Mus musculus Zeb2, Zinc finger E-box-binding homeobox 2

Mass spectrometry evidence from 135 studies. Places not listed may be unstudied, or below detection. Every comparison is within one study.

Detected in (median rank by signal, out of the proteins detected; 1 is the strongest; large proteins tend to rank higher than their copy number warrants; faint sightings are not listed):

- cortical GFP-negative cells | no. 300 of 4700 (1 study)
- B16-F10 cells | no. 720 of 7400 (1 study)
- mast cells | no. 1700 of 6600 (1 study)
- bone marrow monocytes | no. 1400 of 4100 (1 study)
- inhibitory forebrain neurons | no. 1300 of 3800 (1 study)
- dorsal root ganglion | no. 2100 of 8800 (2 studies, 1600 to 2500)
- cortical neurons (Mus musculus with West Nile virus) | no. 1800 of 4800 (1 study)
- E0771 cells | no. 2000 of 6000 (1 study)
- blood progenitor cells | no. 2400 of 8300 (1 study)
- embryo head | no. 2300 of 7400 (1 study)
- AML cells | no. 2000 of 5600 (1 study)
- glomeruli | no. 2800 of 9700 (1 study)
- macrophages | no. 2300 of 5500 (2 studies)
- peritoneal macrophages | no. 2700 of 6800 (1 study)
- NIH-3T3 cells | no. 2500 of 5700 (1 study)
- bone marrow pro/pre-B cells | no. 2200 of 4200 (1 study)
- astrocytes | no. 2700 of 6200 (1 study)
- preMegE bone marrow progenitors | no. 2200 of 4200 (1 study)
- bone marrow inflammatory monocytes | no. 2800 of 6700 (1 study)
- peritoneal exudate cells | no. 2400 of 4700 (1 study)
- N9 microglia | no. 2800 of 6300 (1 study)
- thymus | no. 2200 of 3500 (1 study)
- embryonic cerebral cortex | no. 3000 of 6200 (2 studies, 2700 to 3300)
- splenic red pulp macrophages | no. 3000 of 6400 (1 study)
- peritoneal mast cells | no. 2600 of 4700 (1 study)
- muscle stem cells | no. 2900 of 5900 (2 studies, 2000 to 3900)
- microglia | no. 3100 of 6300 (7 studies, 1200 to 4100)
- cortical neurons | no. 3100 of 6000 (5 studies, 1600 to 3900)
- immortalized macrophages | no. 2800 of 4900 (1 study)
- immortalized bone marrow-derived macrophages | no. 2800 of 4900 (3 studies, 1300 to 3700)
- neocortex | no. 2900 of 5100 (1 study)
- forebrain excitatory neurons | no. 2800 of 4700 (1 study)
- IMG microglial cells | no. 3600 of 7700 (2 studies, 3000 to 4200)
- neuroblastoma tumor | no. 3800 of 8200 (2 studies, 3700 to 3900)
- dentate gyrus granule cell layer | no. 2600 of 3700 (1 study)
- lineage-negative bone marrow cells | no. 2700 of 4000 (1 study)
- lung tumor | no. 3200 of 5500 (1 study)
- preCFU-E bone marrow progenitors | no. 2900 of 4400 (1 study)
- bone marrow-derived macrophages | no. 3400 of 6200 (7 studies, 1100 to 4000)
- RAW264.7 cells | no. 3100 of 5300 (3 studies, 3000 to 3300)
- hippocampus | no. 3500 of 6500 (9 studies, middle half 2900 to 4600)
- forebrain | no. 3800 of 7600 (1 study)
- skin fibroblasts | no. 3200 of 5400 (1 study)
- primary myoblasts | no. 3200 of 5000 (2 studies, 2700 to 3600)
- prefrontal cortex | no. 3600 of 6400 (1 study)
- lung | no. 3600 of 6400 (8 studies, middle half 3300 to 4300)
- C2C12 cells | no. 3900 of 7200 (1 study)
- J774A.1 cells | no. 3500 of 5900 (1 study)
- ML-1 cells | no. 3900 of 7000 (1 study)
- hippocampal neurons | no. 4100 of 8000 (1 study)
- sciatic nerve | no. 3900 of 7000 (3 studies, 1700 to 4000)
- dentate gyrus | no. 3300 of 4700 (1 study)
- subcutaneous adipose tissue | no. 4400 of 8700 (1 study)
- liver sinusoidal endothelial cells | no. 3800 of 6500 (1 study)
- subcutaneous white adipose tissue | no. 4000 of 7100 (2 studies, 3900 to 4100)
- gonadal adipose tissue | no. 3800 of 6400 (1 study)
- retina | no. 3700 of 5800 (1 study)
- CD8+ T cells | no. 4300 of 7700 (2 studies, 3200 to 5400)
- BMA3.1A7 cells | no. 3600 of 5500 (1 study)
- cancer-associated fibroblasts | no. 3600 of 5500 (1 study)
- cultured microglia | no. 4100 of 7000 (1 study)
- spinal cord macrophages | no. 4500 of 8400 (1 study)
- NSC-34 cells | no. 4000 of 6300 (1 study)
- hematopoietic progenitor cells | no. 4100 of 6600 (1 study)
- gonadal white adipocytes | no. 4400 of 7600 (1 study)
- visceral adipose tissue | no. 4700 of 8700 (1 study)
- kidney | no. 4600 of 8200 (3 studies, 3800 to 6400)
- glomerulus | no. 4100 of 6300 (3 studies, 3800 to 5000)
- spleen | no. 4700 of 8100 (7 studies, 3700 to 5900)
- cortical astrocytes | no. 4300 of 6500 (1 study)
- BV-2 cells | no. 4500 of 7100 (2 studies, 3900 to 5100)
- epididymal white adipose tissue | no. 4200 of 6200 (3 studies, 2300 to 5000)
- anterior presomitic mesoderm | no. 4600 of 7500 (1 study)
- liver | no. 5000 of 8500 (2 studies, 3500 to 6500)
- somites | no. 4800 of 7500 (1 study)
- posterior presomitic mesoderm | no. 4900 of 7800 (1 study)
- ovary | no. 5200 of 7900 (1 study)
- brain | no. 5700 of 8900 (2 studies, 5400 to 6000)
- kidney glomerulus | no. 5800 of 8800 (1 study)
- primary neurons | no. 5900 of 9200 (1 study)
- embryonic fibroblasts | no. 6000 of 9000 (1 study)

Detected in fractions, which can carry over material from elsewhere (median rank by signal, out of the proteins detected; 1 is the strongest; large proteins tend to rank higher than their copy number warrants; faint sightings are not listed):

- brain, pericentric heterochromatin | no. 700 of 2800 (1 study)
- C2C12 cells, nucleus | no. 1300 of 5800 (1 study)

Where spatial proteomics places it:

- nucleus | RAW264.7 cells
- nucleus, including nuclear pore complex | cortical neurons

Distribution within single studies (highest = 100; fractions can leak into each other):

- microglia 100, cultured microglia 16, BV-2 cells 8
- dorsal root ganglion 100, sciatic nerve 98, dorsal spinal cord 73, paw skin 9
- fractions of neural stem cells: nucleus 100, whole 26, cytosol 7
- olfactory bulb 100, hippocampus 76, septum 49, frontal cortex 46, down to striatum 33

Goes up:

- LPS and IL-4 (24 h) vs naive [CD19+ B cells sorted from lymph nodes of adult C57BL/6 mice]: 6.7× (n=3)
- TLR9 ligand added vs none, in wild-type B cells stimulated with anti-IgM and anti-CD40 [splenic CD23+ B cells from mice, purified and stimulated in vitro]: 4× (n=4)
- TLR9 ligand added vs none, in Rock1 knockout B cells stimulated with anti-IgM and anti-CD40 [splenic CD23+ B cells from mice, purified and stimulated in vitro]: 3.9× (n=4)
- anti-CD40 + IL-4 (40 h) vs naive [B cells purified from lymph nodes of adult C57BL/6 mice]: quantified only in CD40 + IL-4 (n=3)
- CD3/CD28 stimulation for 48 h vs not stimulated, Foxk1 knockout [CD8+ T cells from wild-type mice]: quantified only in KO 48 h (n=4)
- 120 h vs 0 h [mouse embryonic stem cell-derived gastruloids]: quantified only in 120 h (n=3)
- 96 h vs 0 h [mouse embryonic stem cell-derived gastruloids]: quantified only in 96 h (n=3)
- LPS (6 h) vs untreated [immortalised bone marrow-derived macrophages (iBMDM) from mice, control sgRNA]: 1.6× (n=4)
- LPS (12 h) vs untreated [immortalised bone marrow-derived macrophages (iBMDM) from mice, control sgRNA]: 1.5× (n=4)
- LPS (6 h) vs untreated [immortalized mouse macrophages (wild type)]: 1.8× (n=3)
- high-fat diet-induced obesity vs chow-fed control [inguinal white adipose tissue of adult male C57BL/6J mice]: 1.7× (n=5)
- CCl4 vs olive oil control [liver of male C57BL/6 mice]: 1.3× (n=3)
- 4 weeks vs 1 week of age [liver of C57BL/6J mice]: 11× (n=10)
- cerulein-induced acute pancreatitis vs sham [pancreas of mice]: 3.2× (n=6)
- Pkp2 conditional knockout vs control [right ventricle of mice]: 1.3× (n=5)
- spared nerve injury vs sham surgery, 14 days after [sciatic nerve of 4-week-old female mice]: 1.9× (n=5)
- spared nerve injury vs sham surgery, 14 days after [sciatic nerve of 4-week-old male mice]: 2× (n=6)
- IL-1β and IL-23 (psoriatic) vs IL-7 alone (homeostatic) [in vitro-expanded IL-17-producing γδ T cells from mouse lymph nodes]: 2.5× (n=12)

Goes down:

- Compound 27 Elovl1 inhibitor (7 days) vs vehicle [membrane fraction of bone marrow cells from INR leukemic mice co-cultured with bone marrow endothelial cells]: 1.7× (n=3)
- leukemia with heterozygous mutant IL7R vs control pro/pre-B cells [sorted CD45-intermediate B220-intermediate IgM-negative pro- and pre-B cell precursors from bone marrow of mice]: 2.3× (n=3)
- leukemia with homozygous mutant IL7R vs control pro/pre-B cells [sorted CD45-intermediate B220-intermediate IgM-negative pro- and pre-B cell precursors from bone marrow of mice]: 2.2× (n=3)
- 4 weeks vs 1 week of age [brain of C57BL/6J mice]: 1.7× (n=9)
- oxaliplatin (50 uM, 48 h) vs vehicle [cultured dorsal root ganglion explants of adult wild-type mice]: 1.7× (n=4)
- oxaliplatin (25 uM, 48 h) vs vehicle [cultured dorsal root ganglion explants of adult wild-type mice]: 2.1× (n=4)
- 4 weeks vs 1 week of age [kidney of C57BL/6J mice]: 1.7× (n=10)
- osmotic stress (sucrose 450 mosm/L, 24 h) vs control medium, both Bpgm knockdown [mouse embryonic fibroblast (MEF) cells]: 1.9× (n=5)
- APP NL-G-F knock-in vs wild type, 12 months old [CD11b-positive microglia isolated from cerebrum of mice]: 1.6× (n=3)
- 24 h 2D culture of primary hepatocytes vs whole liver [primary hepatocytes isolated from liver of adult male C57BL/6NTac mice and 2D-cultured vs liver of adult male C57BL/6NTac mice]: quantified only in Liver (n=8)
- 14-week-old vs 4-week-old females [sciatic nerve of C57BL/6J mice]: 1.6× (n=3)

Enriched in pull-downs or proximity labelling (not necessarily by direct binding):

- EdU pulse-chase (2 h) vs DMSO control with 2 h chase [streptavidin pull-downs of EdU-labelled DNA-bound proteins from murine polyomavirus-infected C57 mouse embryonic fibroblasts]: 3.6× (n=5)
- BirA*-LSD1 pull-down vs BirA*-NLS, retinoic acid for 66 h [streptavidin pull-downs from mouse embryonic stem cells stably expressing BirA* fusion proteins]: 95× (n=4)
- biotin-labelled p300 proximity pull-down vs no-biotin control [streptavidin pull-downs from mouse gastruloids expressing a p300 proximity-labelling fusion]: quantified only in Plus biotin (n=3)
- POLE3-TurboID pull-down vs control [streptavidin pull-downs of biotinylated proteins from S-phase synchronized mouse NIH3T3 cells]: quantified only in POLE3 (n=2)

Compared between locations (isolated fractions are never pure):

- lung vs liver, ZT7 [Mus musculus nuclear extract]: 1.7× higher (n=3)
- mesangial cells vs endothelial cells [Mus musculus]: 2× higher (n=5)
- nucleus vs whole cell input [mouse neural stem cells]: 3.9× higher (n=4)
- nucleus vs cytosol [mouse neural stem cells]: 13× higher (n=4)
- pDC vs cDC2 [Mus musculus]: 3.1× higher (n=4)
- preCFU-E vs preMegE, both wild type [Mus musculus]: 1.7× lower (n=3)

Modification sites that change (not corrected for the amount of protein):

- S1122 phosphorylation (Q9R0G7): JAK2 V617F vs wild-type JAK2, both untreated [mouse Ba/F3 pro-B cells expressing JAK2]: quantified only in V617F untreated (n=4)
- S1122 phosphorylation (Q9R0G7): HBSS starvation (1 h) vs fed DMEM, in ULK1-re-expressing cells [ULK1/ULK2 double knockout mouse embryonic fibroblasts]: 1.6× lower (n=5)
- S1167 phosphorylation (Q9R0G7): dexamethasone vs untreated, both insulin-stimulated [mouse 3T3-L1 adipocytes differentiated in culture]: 2× lower (n=4)
- S1203 phosphorylation (Q9R0G7): dexamethasone vs untreated, both unstimulated [mouse 3T3-L1 adipocytes differentiated in culture]: 1.6× lower (n=4)
- S353 phosphorylation (Q9R0G7): HBSS starvation (1 h) vs fed DMEM, in ULK1-re-expressing cells [ULK1/ULK2 double knockout mouse embryonic fibroblasts]: 1.7× lower (n=5)
- S356 phosphorylation (Q9R0G7): dexamethasone vs untreated, both insulin-stimulated [mouse 3T3-L1 adipocytes differentiated in culture]: 2.4× lower (n=4)
- S36 and/or T38 phosphorylation (Q9R0G7): JAK2 V617F vs wild-type JAK2, both untreated [mouse Ba/F3 pro-B cells expressing JAK2]: 1.7× higher (n=4)
- S36 and/or T38 phosphorylation (Q9R0G7): Ybx1 shRNA knockdown vs non-targeting shRNA [mouse Ba/F3 pro-B cells expressing JAK2 V617F]: 2.1× higher (n=4)
- S360 phosphorylation (Q9R0G7): HBSS starvation (1 h) vs fed DMEM, in ULK1-re-expressing cells [ULK1/ULK2 double knockout mouse embryonic fibroblasts]: 2.9× lower (n=5)
- S647 phosphorylation (Q9R0G7): insulin (100 nM, 10 min) vs no insulin, in MPQ-treated cells [mouse 3T3-L1 adipocytes differentiated in culture]: 2.4× higher (n=4)
- S647 phosphorylation (Q9R0G7): insulin (100 nM, 10 min) vs no insulin, in antimycin A-treated cells [mouse 3T3-L1 adipocytes differentiated in culture]: 2.1× higher (n=4)
- S647 phosphorylation (Q9R0G7): chronic insulin vs untreated, both insulin-stimulated [mouse 3T3-L1 adipocytes differentiated in culture]: 2× lower (n=4)
- S705 phosphorylation (Q9R0G7): HBSS starvation (1 h) vs fed DMEM, in ULK1-re-expressing cells [ULK1/ULK2 double knockout mouse embryonic fibroblasts]: 1.9× lower (n=5)
- S731 phosphorylation (Q9R0G7): dexamethasone vs untreated, both insulin-stimulated [mouse 3T3-L1 adipocytes differentiated in culture]: 1.6× lower (n=4)
- S731 phosphorylation (Q9R0G7): dexamethasone vs untreated, both unstimulated [mouse 3T3-L1 adipocytes differentiated in culture]: 1.7× lower (n=4)
- S731 phosphorylation (Q9R0G7): JAK2 V617F vs wild-type JAK2, both untreated [mouse Ba/F3 pro-B cells expressing JAK2]: quantified only in WT untreated (n=4)
- S731 phosphorylation (Q9R0G7): Ybx1 shRNA knockdown vs non-targeting shRNA [mouse Ba/F3 pro-B cells expressing JAK2 V617F]: 2× higher (n=4)
- S731 phosphorylation (Q9R0G7): HBSS starvation (1 h) vs fed DMEM, in ULK1-re-expressing cells [ULK1/ULK2 double knockout mouse embryonic fibroblasts]: 2.1× lower (n=5)
- S741 phosphorylation (Q9R0G7): HBSS starvation (1 h) vs fed DMEM, in ULK1-re-expressing cells [ULK1/ULK2 double knockout mouse embryonic fibroblasts]: 1.9× lower (n=5)
- S763 phosphorylation (Q9R0G7): ruxolitinib and EPO vs EPO alone, wild-type JAK2 [mouse Ba/F3 pro-B cells expressing JAK2]: quantified only in WT EPO (n=4)
- S778 phosphorylation (Q9R0G7): chronic insulin vs untreated, both insulin-stimulated [mouse 3T3-L1 adipocytes differentiated in culture]: 1.5× higher (n=4)
- S778 phosphorylation (Q9R0G7): JAK2 V617F vs wild-type JAK2, both untreated [mouse Ba/F3 pro-B cells expressing JAK2]: 1.6× lower (n=4)
- S778 phosphorylation (Q9R0G7): ruxolitinib and EPO vs EPO alone, wild-type JAK2 [mouse Ba/F3 pro-B cells expressing JAK2]: 2.1× higher (n=4)
- S780 phosphorylation (Q9R0G7): ruxolitinib and EPO vs EPO alone, wild-type JAK2 [mouse Ba/F3 pro-B cells expressing JAK2]: 2.1× higher (n=4)
- S784 phosphorylation (Q9R0G7): ruxolitinib and EPO vs EPO alone, wild-type JAK2 [mouse Ba/F3 pro-B cells expressing JAK2]: 3.7× higher (n=4)
- T38 phosphorylation (Q9R0G7): HBSS starvation (1 h) vs fed DMEM, in ULK1-re-expressing cells [ULK1/ULK2 double knockout mouse embryonic fibroblasts]: 1.7× lower (n=5)
- T782 phosphorylation (Q9R0G7): ruxolitinib and EPO vs EPO alone, wild-type JAK2 [mouse Ba/F3 pro-B cells expressing JAK2]: 3× higher (n=4)
- T782 and/or S784 phosphorylation (Q9R0G7): HBSS starvation (1 h) vs fed DMEM, in ULK1-re-expressing cells [ULK1/ULK2 double knockout mouse embryonic fibroblasts]: 3.8× lower (n=5)